# wbpZ, Glycosyl transferase WbpZ, Pseudomonas putida

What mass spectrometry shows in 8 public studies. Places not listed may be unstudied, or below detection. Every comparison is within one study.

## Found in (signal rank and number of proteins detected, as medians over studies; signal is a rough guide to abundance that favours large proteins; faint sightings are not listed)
cultured cells | no. 1500 of 2400 (6 studies, 1300 to 2100)

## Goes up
1 g/L isoprenol vs no isoprenol — Pseudomonas putida KT2440 carrying an empty vector — quantified only in 1 g/L isoprenol (n=4)

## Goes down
gacA deletion vs parent strain — engineered Pseudomonas putida KT2440 strain 2162 cells — 3.1× (n=4)
acetate vs glucose as carbon source — Pseudomonas putida KT2440 wild-type strain cultures — 4.4× (n=3)
48 h vs 8 h in deepwell plates — Pseudomonas putida KT2440 engineered strain 2595 — 1.9× (n=3)
gacA E197K and fabB L77P double mutant vs parental strain, both grown in 100 mM acetate — genome-reduced Pseudomonas putida KT2440 SEM1.4 cells grown on acetate minimal medium — quantified only in Parental (n=4)